ZWF1 Glucose-6-phosphate 1-dehydrogenase in Saccharomyces cerevisiae

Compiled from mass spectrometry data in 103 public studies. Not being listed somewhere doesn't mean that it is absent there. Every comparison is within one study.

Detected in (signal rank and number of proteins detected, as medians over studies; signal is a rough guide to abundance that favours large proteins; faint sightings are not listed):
- cultured cells [rank 320 of 2800 (93 studies, middle half 260 to 410)]
- meiotic cells [rank 420 of 2600 (1 study)]
- colonies [rank 590 of 2500 (1 study)]

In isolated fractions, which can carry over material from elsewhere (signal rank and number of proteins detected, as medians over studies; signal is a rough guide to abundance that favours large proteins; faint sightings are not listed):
- cultured cells, soluble fraction [rank 300 of 2200 (4 studies, 270 to 360)]
- cultured cells, 78,000 g pellet [rank 410 of 2800 (1 study)]
- cultured cells, cytosol [rank 480 of 2600 (1 study)]
- cultured cells, crude membranes [rank 560 of 3500 (1 study)]
- cultured cells, nucleus [rank 590 of 3400 (1 study)]
- cultured cells, insoluble fraction [rank 600 of 2800 (1 study)]
- cultured cells, chromatin [rank 790 of 4600 (1 study)]
- cultured cells, 24,000 g pellet [rank 770 of 3400 (1 study)]
- cultured cells, mitochondria [rank 860 of 4100 (1 study)]
- cultured cells, 12,000 g pellet [rank 1100 of 3600 (1 study)]

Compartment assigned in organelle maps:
- cytosol [yeast cells]

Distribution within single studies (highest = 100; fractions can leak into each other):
- fractions of cultured cells: whole 100, crude membranes 51, ER membranes, Rtn1 immunoisolation 12, carbonate-washed membranes 11
- fractions of cultured cells: 100 kDa filter retentate 100, 50 kDa filter retentate 74, 30 kDa filter retentate 5
- fractions of cultured cells: cytosol 100, 78,000 g pellet 87, 24,000 g pellet 50, 12,000 g pellet 37, down to 1,000 g pellet 31

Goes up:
- ups1Δ vs wild type [Saccharomyces cerevisiae cells grown in synthetic complete glucose medium]: 1.5x (n=4)
- 37 °C for 60 min vs 25 °C, Hsf1-depleted Msn2/4-deleted cells [Saccharomyces cerevisiae cells]: 1.6x (n=3)
- Hsf1 depletion with Msn2/Msn4 deletion vs wild type, at 37 °C for 60 min [Saccharomyces cerevisiae cells]: 1.7x (n=3)
- prior heat shock vs no heat shock, 1 h glucose starvation [haploid Saccharomyces cerevisiae cells grown in SCD medium]: 1.8x (n=4)
- prior heat shock vs no heat shock, 20 h glucose starvation [haploid Saccharomyces cerevisiae cells grown in SCD medium]: 1.7x (n=4)

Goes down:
- 0.45 mM H2O2 (15 min) vs untreated, monosome fraction [sucrose gradient fractions of formaldehyde-crosslinked cytoplasmic extracts from Saccharomyces cerevisiae BY4741 cells]: 3.4x (n=4)
- 10 mM 3-AT (15 min) vs untreated, monosome fraction [sucrose gradient fractions of formaldehyde-crosslinked cytoplasmic extracts from Saccharomyces cerevisiae BY4741 cells]: 3.1x (n=4)
- oleate vs glucose as carbon source [whole cells of Saccharomyces cerevisiae strain BY4741]: 1.7x (n=4)

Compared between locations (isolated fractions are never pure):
- Elo3-isolated ER membranes vs whole cell lysate [Saccharomyces cerevisiae cells expressing Elo3 bait grown in SCD complete medium]: 8.1x lower (n=3)
- Rtn1-isolated ER membranes vs whole cell lysate [Saccharomyces cerevisiae cells expressing Rtn1 bait grown in SCD complete medium]: 8.6x lower (n=3)